# Bos taurus MRPL11, Large ribosomal subunit protein uL11m

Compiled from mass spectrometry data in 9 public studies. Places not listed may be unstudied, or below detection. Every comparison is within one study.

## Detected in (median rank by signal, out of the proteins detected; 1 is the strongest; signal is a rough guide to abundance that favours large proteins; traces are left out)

MDBK cells (Bos taurus with Caprine alphaherpesvirus 1) — no. 1200 of 3100 (1 study)
MDBK cells — no. 1200 of 3100 (1 study)
myoblasts — no. 1500 of 4800 (1 study)
kidney — no. 1700 of 5200 (1 study)
granulosa cells — no. 1600 of 4100 (1 study)
blastocyst — no. 1200 of 2200 (2 studies, 810 to 1500)
arcuate nucleus — no. 2300 of 4300 (1 study)
testis — no. 2400 of 4400 (1 study)

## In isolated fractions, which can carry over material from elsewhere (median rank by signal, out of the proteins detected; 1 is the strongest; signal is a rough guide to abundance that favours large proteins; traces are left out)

heart, mitochondria — no. 450 of 3500 (1 study)